## RAMAC (RNMT-activating mini protein), Sus scrofa

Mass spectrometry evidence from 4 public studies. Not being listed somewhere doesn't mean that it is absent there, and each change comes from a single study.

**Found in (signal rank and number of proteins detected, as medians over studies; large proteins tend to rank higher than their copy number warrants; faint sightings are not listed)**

pancreas: no. 3800 of 6900 (1 study)
endometrium: no. 3300 of 5100 (1 study)
anterior pituitary cells: no. 4200 of 6400 (1 study)
pancreatic ductal organoids: no. 5500 of 8300 (1 study)